**PF3D7_0936600, Plasmodium RESA N-terminal domain-containing protein in Plasmodium falciparum [Q8I2F4]**

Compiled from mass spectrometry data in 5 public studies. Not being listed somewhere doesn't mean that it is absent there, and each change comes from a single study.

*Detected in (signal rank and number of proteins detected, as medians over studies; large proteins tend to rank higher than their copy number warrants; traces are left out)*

- stage V gametocytes [#470 of 2300 (1 study)]
- gametocytes [#740 of 4300 (1 study)]
- cultured cells [#740 of 3800 (2 studies, 370 to 1100)]
- cultured cells (Plasmodium falciparum with Homo sapiens) [#1700 of 2600 (1 study)]
- asexual blood stage (Plasmodium falciparum with Homo sapiens) [#3300 of 5900 (1 study)]